# TMOD2 Tropomodulin-2, Homo sapiens (entries 1 to 176 of 353)

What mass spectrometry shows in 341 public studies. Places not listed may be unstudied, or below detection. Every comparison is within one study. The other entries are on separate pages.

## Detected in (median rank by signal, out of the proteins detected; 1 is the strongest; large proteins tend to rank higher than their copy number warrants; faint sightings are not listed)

CHME3 cells: rank 190 of 3800 (1 study)
dorsolateral prefrontal cortex: rank 200 of 2800 (1 study)
perirhinal cortex: rank 280 of 4900 (1 study)
frontal cortex: rank 240 of 3500 (6 studies, 140 to 500)
entorhinal cortex: rank 300 of 4800 (1 study)
hippocampus: rank 290 of 4100 (4 studies, 230 to 370)
CA1 region of hippocampus: rank 360 of 5300 (1 study)
middle temporal gyrus: rank 280 of 3200 (1 study)
cerebral cortex: rank 370 of 5500 (5 studies, 210 to 540)
sensorimotor cortex: rank 290 of 3200 (1 study)
hippocampal graft (Homo sapiens with Mus musculus): rank 460 of 7600 (1 study)
dentate gyrus: rank 380 of 4900 (1 study)
premotor cortex: rank 380 of 3700 (1 study)
amygdala: rank 260 of 1700 (1 study)
Purkinje cells: rank 420 of 3400 (1 study)
cerebellar cortex: rank 280 of 1500 (1 study)
brain: rank 500 of 4700 (5 studies, 260 to 900)
prefrontal cortex: rank 300 of 1600 (3 studies, 300 to 510)
temporal cortex: rank 530 of 4800 (2 studies, 280 to 770)
WI-38 cells: rank 400 of 2500 (1 study)
white matter: rank 380 of 2000 (6 studies, 160 to 480)
cerebellum: rank 550 of 3700 (5 studies, 390 to 1100)
parietal cortex: rank 540 of 3700 (1 study)
occipital cortex: rank 560 of 3800 (1 study)
vestibular schwannoma: rank 220 of 530 (1 study)
neurons: rank 710 of 5800 (1 study)
temporal lobe: rank 580 of 3800 (1 study)
glioblastoma tumor: rank 570 of 3100 (1 study)
neural retina: rank 290 of 810 (1 study)
substantia nigra: rank 640 of 3200 (4 studies, 560 to 1000)
pancreatic β-like cell spheroids: rank 550 of 2400 (1 study)
motor cortex: rank 660 of 3000 (1 study)
olfactory bulb: rank 710 of 3000 (2 studies, 310 to 1100)
double-positive cells: rank 980 of 5800 (1 study)
medulla oblongata: rank 710 of 2900 (1 study)
brainstem: rank 900 of 4000 (1 study)
iPSC-derived dopaminergic neurons: rank 1400 of 8800 (1 study)
iPSC-derived midbrain dopaminergic neurons: rank 1300 of 6800 (2 studies, 1200 to 1300)
iPSC-derived neural cells: rank 1500 of 8300 (1 study)
high-grade glioma: rank 970 of 3500 (2 studies, 720 to 1200)
subplate: rank 490 of 830 (1 study)
breast: rank 1500 of 7300 (1 study)
iPSC-derived neurons: rank 1400 of 6900 (5 studies, 530 to 4600)
MRC-5 cells (Homo sapiens with Simian adenovirus Y25 with Severe acute respiratory syndrome coronavirus 2): rank 1400 of 5900 (1 study)
MRC-5 cells: rank 1400 of 5900 (1 study)
midbrain organoids: rank 1200 of 4400 (2 studies, 990 to 1400)
trigeminal ganglion: rank 870 of 2300 (1 study)
KCNR cells: rank 1800 of 8700 (1 study)
MAST109 cells: rank 1800 of 8700 (1 study)
medulloblastoma tumor: rank 1700 of 8300 (1 study)
IMR-90 cells: rank 1800 of 7500 (1 study)
iPSC-derived neuronal cells: rank 1900 of 7600 (1 study)
cortical organoids: rank 1500 of 4900 (3 studies, 750 to 1600)
Mast97 cells: rank 2100 of 8700 (1 study)
cerebral organoids: rank 1800 of 6500 (6 studies, 760 to 3500)
frontal lobe: rank 1200 of 3000 (1 study)
induced neurons: rank 1800 of 5900 (5 studies, 820 to 2400)
medulloblastoma: rank 2100 of 7700 (2 studies, 1700 to 2400)
iPSC-derived astrocytes: rank 1900 of 6800 (3 studies, 1400 to 3100)
IMR-32 cells: rank 1400 of 3200 (1 study)
mesangial cells: rank 2100 of 6800 (1 study)
pheochromocytoma cells: rank 1600 of 3600 (1 study)
stem cell-derived islets: rank 1800 of 4700 (1 study)
pluripotent stem cell-derived neurons: rank 1700 of 4100 (1 study)
SEM cells: rank 2500 of 8100 (1 study)
BE(2)-C cells: rank 2000 of 5400 (2 studies, 1200 to 2900)
OKF6/TERT1 cells: rank 1800 of 4100 (1 study)
temporal artery: rank 1800 of 4200 (1 study)
pancreatic neuroendocrine neoplasm: rank 2300 of 7000 (1 study)
right atrium: rank 2000 of 5200 (2 studies, 1600 to 2500)
craniopharyngioma: rank 1700 of 3600 (1 study)
neural progenitor cells: rank 2100 of 5700 (1 study)
meninges: rank 1500 of 2800 (2 studies, 1400 to 1500)
fibroblasts (Homo sapiens with human cytomegalovirus): rank 2300 of 6600 (1 study)
thoracic aorta: rank 2400 of 6800 (1 study)
SK-N-BE(2) cells: rank 2300 of 6600 (2 studies, 1900 to 2800)
TT cells: rank 2700 of 8100 (1 study)
synovial membrane: rank 2500 of 7000 (1 study)
SH-SY5Y cells: rank 2600 of 7500 (11 studies, middle half 2200 to 3100)
iPSC-derived retinal pigment epithelium: rank 2600 of 7600 (1 study)
synovial fibroblasts: rank 2400 of 6000 (1 study)
right atrial appendage: rank 1900 of 3900 (1 study)
ARPE-19 cells: rank 2800 of 8300 (1 study)
aortic smooth muscle cells: rank 2300 of 5300 (1 study)
HFFF-TERT fibroblasts (Homo sapiens with Vaccinia virus): rank 2700 of 6900 (2 studies, 2600 to 2700)
skeletal muscle myotubes: rank 1800 of 3300 (1 study)
A549 cells: rank 2800 of 7400 (6 studies, 480 to 6500)
HFFF-TERT fibroblasts: rank 2700 of 6900 (2 studies, 2600 to 2800)
dermal fibroblasts: rank 2500 of 5700 (6 studies, 540 to 3800)
esophagus: rank 1900 of 3400 (1 study)
hCMEC/D3 cells: rank 2400 of 5500 (2 studies, 940 to 3900)
iPSC-derived cortical neurons: rank 2400 of 5500 (2 studies, 970 to 3900)
skin fibroblasts: rank 2400 of 5100 (4 studies, 1600 to 2800)
fibroblasts: rank 2700 of 6800 (3 studies, 2700 to 3500)
fibroblasts (Homo sapiens with Human betaherpesvirus 5): rank 2800 of 6900 (1 study)
leukemic stem/progenitor cells: rank 3000 of 7800 (1 study)
liver: rank 2600 of 6100 (3 studies, 430 to 3900)
iPSC-derived microglia: rank 2800 of 6500 (1 study)
LGG275 astrocytoma cells: rank 2500 of 5300 (1 study)
DAOY cells: rank 2900 of 7000 (1 study)
NB1 cells: rank 3200 of 8300 (2 studies, 1500 to 4800)
lung: rank 3300 of 8800 (3 studies, 3300 to 3600)
glioblastoma cells: rank 2900 of 6800 (4 studies, 540 to 6700)
HFFF-TERT fibroblasts (Homo sapiens with Human betaherpesvirus 5): rank 3000 of 7000 (2 studies, 2600 to 3500)
HEL cells: rank 2700 of 5500 (1 study)
choroid plexus organoids: rank 2900 of 6300 (1 study)
metastatic pancreatic ductal adenocarcinoma tumor: rank 3100 of 7000 (1 study)
HUVEC: rank 3200 of 7500 (2 studies, 650 to 5800)
U937 cells: rank 2800 of 5800 (2 studies, 2300 to 3400)
VCaP cells: rank 3200 of 7100 (1 study)
HFFF2 cells: rank 3100 of 6700 (1 study)
kidney tubular epithelial cells: rank 3700 of 9200 (1 study)
A673 cells: rank 3100 of 6300 (1 study)
neuroblastoma cells: rank 2400 of 3800 (1 study)
kidney: rank 2200 of 3200 (1 study)
skin: rank 2900 of 5300 (2 studies, 2100 to 3600)
bone marrow mesenchymal stromal cells: rank 3000 of 5800 (1 study)
astrocytes: rank 3000 of 5600 (1 study)
COR-L24 cells: rank 3700 of 8500 (1 study)
SK-N-BE(2) cells (Homo sapiens with Human alphaherpesvirus 3): rank 3000 of 5600 (1 study)
left ventricle: rank 3300 of 6700 (2 studies, 3200 to 3400)
dental pulp stem cells: rank 2700 of 4400 (1 study)
SK-N-SH cells (Homo sapiens with Severe acute respiratory syndrome coronavirus 2): rank 2800 of 4600 (1 study)
foreskin fibroblasts: rank 3500 of 7200 (1 study)
astrocytes (Homo sapiens with Human immunodeficiency virus 1 with Severe acute respiratory syndrome coronavirus 2): rank 3100 of 5600 (1 study)
GSC456 glioblastoma stem cells: rank 3500 of 7000 (1 study)
SK-N-BE(2)-C cells: rank 2900 of 4700 (1 study)
dermal microvascular endothelial cells: rank 3400 of 6700 (2 studies, 2300 to 4600)
valve interstitial cells: rank 3700 of 7600 (1 study)
N/TERT-1 keratinocytes: rank 3500 of 6900 (1 study)
KYSE-270 cells: rank 3800 of 8300 (1 study)
astrocytes (Homo sapiens with Severe acute respiratory syndrome coronavirus 2): rank 3200 of 5600 (1 study)
SNU-387 cells: rank 3400 of 6300 (2 studies, 2000 to 4700)
NBL-S cells: rank 2700 of 3900 (1 study)
urinary bladder: rank 2900 of 4600 (1 study)
iPSC-derived astrocytes (Homo sapiens with JC polyomavirus): rank 3800 of 7600 (1 study)
liver endothelial cells: rank 4000 of 8400 (1 study)
HFFF-TERT fibroblasts (Homo sapiens with human cytomegalovirus): rank 3300 of 5800 (1 study)
mobilized peripheral blood CD34+ cells: rank 4000 of 8300 (1 study)
differentiated neural progenitor cells: rank 3400 of 5900 (1 study)
fibroblasts (Homo sapiens with Murine respirovirus): rank 3800 of 7300 (1 study)
urothelial cells: rank 3800 of 7500 (1 study)
HEK293T cells: rank 3700 of 7100 (7 studies, 3100 to 4700)
MDA-MB-231 cells: rank 3700 of 7000 (4 studies, 1600 to 5500)
left atrium: rank 3300 of 5300 (1 study)
retinal pigment epithelium: rank 3800 of 7100 (1 study)
occipital artery: rank 2900 of 4200 (1 study)
Jurkat cells: rank 3900 of 7500 (5 studies, 1100 to 4300)
EBC-1 cells: rank 3800 of 7100 (1 study)
anterior lens capsule: rank 3300 of 5500 (1 study)
pancreatic tumor: rank 4100 of 8200 (2 studies, 4000 to 4300)
iPSC-derived macrophages: rank 3900 of 7200 (2 studies, 3200 to 4600)
MelJuSo cells: rank 3800 of 6700 (1 study)
hepatic stellate cells: rank 3700 of 6400 (1 study)
K562 cells: rank 3900 of 7100 (6 studies, 910 to 5800)
brain organoids (Homo sapiens with Oropouche virus): rank 3400 of 5200 (1 study)
urothelial cells (Homo sapiens with BK polyomavirus): rank 4000 of 7500 (1 study)
22Rv1 cells: rank 4000 of 7300 (1 study)
colon: rank 3300 of 4800 (3 studies, 2000 to 3500)
HAP1 cells: rank 4000 of 7100 (6 studies, 2400 to 4500)
cholangiocytes: rank 4100 of 7500 (1 study)
dermal lymphatic endothelial cells: rank 3200 of 4600 (1 study)
HMy2.C1R cells: rank 4200 of 7700 (1 study)
NALM-6 cells: rank 4400 of 8100 (1 study)
monocyte-derived macrophages: rank 3900 of 6300 (2 studies, 3800 to 4000)
pancreas: rank 3900 of 6300 (2 studies, 3800 to 4000)
iPSC-derived cardiomyocytes: rank 4000 of 6500 (1 study)
Flp-In 293 cells: rank 4300 of 7700 (1 study)
cultured adipocytes: rank 3900 of 6000 (1 study)
pleura: rank 3800 of 5500 (1 study)
skin tumor: rank 4100 of 6500 (1 study)
HFFF2 cells (Homo sapiens with Human betaherpesvirus 5): rank 4200 of 6800 (1 study)
naive T cells: rank 3800 of 5400 (1 study)
K029A cells: rank 4200 of 6600 (1 study)
mesenchymal stem cells: rank 4100 of 6300 (1 study)
SNU-C5 cells (Homo sapiens with Escherichia coli): rank 4900 of 9100 (1 study)